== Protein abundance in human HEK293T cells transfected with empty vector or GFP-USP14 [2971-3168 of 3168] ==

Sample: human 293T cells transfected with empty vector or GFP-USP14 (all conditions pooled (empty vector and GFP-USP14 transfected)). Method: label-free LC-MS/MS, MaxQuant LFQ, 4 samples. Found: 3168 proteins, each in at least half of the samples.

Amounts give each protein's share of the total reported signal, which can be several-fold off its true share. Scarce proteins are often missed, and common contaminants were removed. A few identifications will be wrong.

rank	symbol	protein	share (ppm)
2971	DHX37	Probable ATP-dependent RNA helicase DHX37	8.2
2972	NME4	Nucleoside diphosphate kinase, mitochondrial	8.1
2973	ATP6V0A2	V-type proton ATPase 116 kDa subunit a 2	7.9
2974	DUSP3	Dual specificity protein phosphatase 3	7.9
2975	GCDH	Glutaryl-CoA dehydrogenase, mitochondrial	7.8
2976	ZNF384	Zinc finger protein 384	7.8
2977	SDF4	45 kDa calcium-binding protein	7.7
2978	SAAL1	Protein SAAL1	7.7
2979	LEMD3	Inner nuclear membrane protein Man1	7.7
2980	SMC6	Structural maintenance of chromosomes protein 6	7.7
2981	WASF1	Actin-binding protein WASF1	7.7
2982	BABAM1	BRISC and BRCA1-A complex member 1	7.6
2983	KIF2C	Kinesin-like protein KIF2C	7.6
2984	CPSF4	Cleavage and polyadenylation specificity factor subunit 4	7.6
2985	METTL13	eEF1A lysine and N-terminal methyltransferase	7.6
2986	GPX8	Probable glutathione peroxidase 8	7.6
2987	NUDCD2	NudC domain-containing protein 2	7.6
2988	PNPO	Pyridoxine-5'-phosphate oxidase	7.6
2989	STIM1	Stromal interaction molecule 1	7.6
2990	TUBGCP3	Gamma-tubulin complex component 3	7.6
2991	CASP6	Caspase-6	7.5
2992	RAP2B	Ras-related protein Rap-2b	7.5
2993	SKIC3	Superkiller complex protein 3	7.5
2994	LLGL1	Lethal(2) giant larvae protein homolog 1	7.5
2995	ASRGL1	Isoaspartyl peptidase/L-asparaginase	7.5
2996	CNOT10	CCR4-NOT transcription complex subunit 10	7.4
2997	MRPS21	Small ribosomal subunit protein bS21m	7.4
2998	STRIP1/STRIP2	Striatin-interacting protein 1	7.4
2999	MRPL42	Large ribosomal subunit protein mL42	7.4
3000	ATG5	Autophagy protein 5	7.3
3001	PAAF1	Proteasomal ATPase-associated factor 1	7.3
3002	HGH1	Protein HGH1 homolog	7.3
3003	KLHDC4	Kelch domain-containing protein 4	7.3
3004	MARCHF5	E3 ubiquitin-protein ligase MARCHF5	7.3
3005	ERGIC1	Endoplasmic reticulum-Golgi intermediate compartment protein 1	7.2
3006	NELFE	Negative elongation factor E	7.1
3007	DIP2B	Disco-interacting protein 2 homolog B	7.1
3008	CUTC	Copper homeostasis protein cutC homolog	7
3009	RETREG3	Reticulophagy regulator 3	6.9
3010	ERMP1	Endoplasmic reticulum metallopeptidase 1	6.9
3011	FAM118B	Protein FAM118B	6.9
3012	NME3	Nucleoside diphosphate kinase 3	6.9
3013	ZFP91	E3 ubiquitin-protein ligase ZFP91	6.9
3014	TSPAN13	Tetraspanin-13	6.8
3015	METTL16	RNA N(6)-adenosine-methyltransferase METTL16	6.8
3016	YME1L1	ATP-dependent zinc metalloprotease YME1L1	6.8
3017	IGBP1	Immunoglobulin-binding protein 1	6.8
3018	TMX4	Thioredoxin-related transmembrane protein 4	6.8
3019	MTIF2	Translation initiation factor IF-2, mitochondrial	6.7
3020	TOR1B	Torsin-1B	6.7
3021	FDXR	NADPH:adrenodoxin oxidoreductase, mitochondrial	6.7
3022	SPRYD4	SPRY domain-containing protein 4	6.7
3023	CLPTM1L	Lipid scramblase CLPTM1L	6.6
3024	BLM	RecQ-like DNA helicase BLM	6.6
3025	MICALL1	MICAL-like protein 1	6.6
3026	CRELD2	Protein disulfide isomerase CRELD2	6.6
3027	UBE2Q1	Ubiquitin-conjugating enzyme E2 Q1	6.6
3028	RSF1	Remodeling and spacing factor 1	6.6
3029	NUDT16	U8 snoRNA-decapping enzyme	6.6
3030	SPTLC2	Serine palmitoyltransferase 2	6.5
3031	GLMP	Glycosylated lysosomal membrane protein	6.5
3032	PCDH7	Protocadherin-7	6.5
3033	NBR1	Next to BRCA1 gene 1 protein	6.5
3034	GMNN	Geminin	6.5
3035	C19orf25	UPF0449 protein C19orf25	6.5
3036	SPIN1	Spindlin-1	6.4
3037	KNTC1	Kinetochore-associated protein 1	6.4
3038	MAP7D1	MAP7 domain-containing protein 1	6.4
3039	EXOC3	Exocyst complex component 3	6.4
3040	MRPL55	Large ribosomal subunit protein mL55	6.3
3041	WASHC5	WASH complex subunit 5	6.3
3042	ALG5	Dolichyl-phosphate beta-glucosyltransferase	6.3
3043	DMAP1	DNA methyltransferase 1-associated protein 1	6.2
3044	WIZ	Protein Wiz	6.2
3045	TMEM70	Transmembrane protein 70, mitochondrial	6.2
3046	EMC4	ER membrane protein complex subunit 4	6.2
3047	LPP	Lipoma-preferred partner	6.2
3048	VPS51	Vacuolar protein sorting-associated protein 51 homolog	6.2
3049	GOLPH3	Golgi phosphoprotein 3	6.1
3050	PPIE	Peptidyl-prolyl cis-trans isomerase E	6.1
3051	YES1	Tyrosine-protein kinase Yes	6.1
3052	INTS11	Integrator complex subunit 11	6
3053	COG7	Conserved oligomeric Golgi complex subunit 7	6
3054	UPF2	Regulator of nonsense transcripts 2	6
3055	SCPEP1	Retinoid-inducible serine carboxypeptidase	5.9
3056	NARS2	Asparaginyl-tRNA synthetase	5.9
3057	MSTO1	Protein misato homolog 1	5.9
3058	RNF7	RING-box protein 2	5.9
3059	PTP4A1	Protein tyrosine phosphatase type IVA 1	5.9
3060	DGUOK	Deoxyguanosine kinase, mitochondrial	5.9
3061	MPP1	55 kDa erythrocyte membrane protein	5.8
3062	STK4	Serine/threonine-protein kinase 4	5.8
3063	ATP2C1	Calcium-transporting ATPase type 2C member 1	5.8
3064	PARG	Poly(ADP-ribose) glycohydrolase	5.8
3065	CASP2	Caspase-2	5.8
3066	SRCAP	Helicase SRCAP	5.8
3067	STX18	Syntaxin-18	5.7
3068	INTS14	Integrator complex subunit 14	5.7
3069	LMAN2L	VIP36-like protein	5.7
3070	COX7A2L	Cytochrome c oxidase subunit 7A2-like, mitochondrial	5.6
3071	SLC25A19	Mitochondrial thiamine pyrophosphate carrier	5.6
3072	TNIK	TRAF2 and NCK-interacting protein kinase	5.6
3073	ZNG1A/ZNG1B/ZNG1E/…	Zinc-regulated GTPase metalloprotein activator 1A	5.6
3074	GXYLT1	Glucoside xylosyltransferase 1	5.6
3075	MINPP1	Multiple inositol polyphosphate phosphatase 1	5.5
3076	ACVR1B	Activin receptor type-1B	5.5
3077	GTPBP6	Putative GTP-binding protein 6	5.5
3078	SUN2	SUN domain-containing protein 2	5.5
3079	POMK	Protein O-mannose kinase	5.5
3080	GPATCH4	G patch domain-containing protein 4	5.5
3081	TMEM167A	Protein kish-A	5.5
3082	VPS36	Vacuolar protein-sorting-associated protein 36	5.5
3083	SDE2	Splicing regulator SDE2	5.5
3084	OVCA2	Esterase OVCA2	5.5
3085	DNAJC17	DnaJ homolog subfamily C member 17	5.5
3086	C4A/C4B	Complement C4-A	5.5
3087	NECAP1	Adaptin ear-binding coat-associated protein 1	5.4
3088	GNAQ	Guanine nucleotide-binding protein G(q) subunit alpha	5.4
3089	MVK	Mevalonate kinase	5.3
3090	FASTKD5	FAST kinase domain-containing protein 5, mitochondrial	5.3
3091	SNX17	Sorting nexin-17	5.3
3092	SPTBN2	Spectrin beta chain, non-erythrocytic 2	5.3
3093	GOLT1B	Vesicle transport protein GOT1B	5.3
3094	B3GAT3/B3GAT2	Galactosylgalactosylxylosylprotein 3-beta-glucuronosyltransferase 3	5.3
3095	VPS16	Vacuolar protein sorting-associated protein 16 homolog	5.3
3096	TTC19	Tetratricopeptide repeat protein 19, mitochondrial	5.3
3097	MPDU1	Mannose-P-dolichol utilization defect 1 protein	5.2
3098	RNF25	E3 ubiquitin-protein ligase RNF25	5.2
3099	NXN	Nucleoredoxin	5.2
3100	YIPF5	Protein YIPF5	5.2
3101	MEA1	Male-enhanced antigen 1	5.2
3102	RRP8	Ribosomal RNA-processing protein 8	5.2
3103	MAP2K3	Dual specificity mitogen-activated protein kinase kinase 3	5.2
3104	PIGK	GPI-anchor transamidase	5.2
3105	TFIP11	Tuftelin-interacting protein 11	5.1
3106	BOD1	Biorientation of chromosomes in cell division protein 1	5.1
3107	CDCA8	Borealin	5.1
3108	OXA1L	Mitochondrial inner membrane protein OXA1L	5.1
3109	SMIM12	Small integral membrane protein 12	5
3110	INTS9	Integrator complex subunit 9	5
3111	ALG1	Chitobiosyldiphosphodolichol beta-mannosyltransferase	5
3112	PUM2	Pumilio homolog 2	4.9
3113	ANXA1	Annexin A1	4.9
3114	RNF113A	E3 ubiquitin-protein ligase RNF113A	4.9
3115	SGPL1	Sphingosine-1-phosphate lyase 1	4.9
3116	GSN	Gelsolin	4.9
3117	EOGT	EGF domain-specific O-linked N-acetylglucosamine transferase	4.9
3118	ATG12	Ubiquitin-like protein ATG12	4.9
3119	GFUS	GDP-L-fucose synthase	4.8
3120	BTN2A1	Butyrophilin subfamily 2 member A1	4.8
3121	FN3KRP	Ketosamine-3-kinase	4.8
3122	GLRX	Glutaredoxin-1	4.8
3123	PCYOX1L	Prenylcysteine oxidase 1-like	4.8
3124	RBM5	RNA-binding protein 5	4.8
3125	TMEM165	Putative divalent cation/proton antiporter TMEM165	4.8
3126	DCAF16	DDB1- and CUL4-associated factor 16	4.7
3127	EIF4EBP2	Eukaryotic translation initiation factor 4E-binding protein 2	4.7
3128	CHCHD6	MICOS complex subunit MIC25	4.7
3129	MTFP1	Mitochondrial fission process protein 1	4.6
3130	ZCCHC3	Zinc finger CCHC domain-containing protein 3	4.6
3131	CBL	E3 ubiquitin-protein ligase CBL	4.6
3132	IMPACT	Protein IMPACT	4.6
3133	MEN1	Menin	4.6
3134	SLC5A3	Sodium/myo-inositol cotransporter	4.6
3135	POLR1E	DNA-directed RNA polymerase I subunit RPA49	4.5
3136	MTMR1	Phosphatidylinositol-3-phosphate phosphatase MTMR1	4.5
3137	C8orf33	UPF0488 protein C8orf33	4.5
3138	SETD3	Actin-histidine N-methyltransferase	4.5
3139	FBXL18	F-box/LRR-repeat protein 18	4.4
3140	NCKIPSD	NCK-interacting protein with SH3 domain	4.4
3141	ASCC2	Activating signal cointegrator 1 complex subunit 2	4.4
3142	CMBL	Carboxymethylenebutenolidase homolog	4.2
3143	TNKS1BP1	182 kDa tankyrase-1-binding protein	4.2
3144	PLXNB2	Plexin-B2	4.1
3145	GRPEL2	GrpE protein homolog 2, mitochondrial	4.1
3146	DTNBP1	Dysbindin	4.1
3147	GPX1	Glutathione peroxidase 1	4
3148	RBP1	Retinol-binding protein 1	4
3149	WASHC4	WASH complex subunit 4	4
3150	NCOA4	Nuclear receptor coactivator 4	3.9
3151	FIBP	Acidic fibroblast growth factor intracellular-binding protein	3.9
3152	TRIM24	Transcription intermediary factor 1-alpha	3.9
3153	RELCH	RAB11-binding protein RELCH	3.6
3154	AKT3	RAC-gamma serine/threonine-protein kinase	3.6
3155	SSNA1	Microtubule nucleation factor SSNA1	3.6
3156	ALG11	GDP-Man:Man(3)GlcNAc(2)-PP-Dol alpha-1,2-mannosyltransferase	3.6
3157	POP7	Ribonuclease P protein subunit p20	3.5
3158	HDHD3	Haloacid dehalogenase-like hydrolase domain-containing protein 3	3.4
3159	NR2C2AP	Nuclear receptor 2C2-associated protein	3.4
3160	TIPIN	TIMELESS-interacting protein	3.4
3161	LRRC8A	Volume-regulated anion channel subunit LRRC8A	3.4
3162	MOCS2	Molybdopterin synthase sulfur carrier subunit	3.3
3163	MAU2	MAU2 chromatid cohesion factor homolog	3.3
3164	GCFC2	Intron Large complex component GCFC2	3.1
3165	NIBAN2	Protein Niban 2	2.6
3166	YTHDF1	YTH domain-containing family protein 1	2.6
3167	SMG9	Nonsense-mediated mRNA decay factor SMG9	2.5
3168	GTF2E1	General transcription factor IIE subunit 1	2.1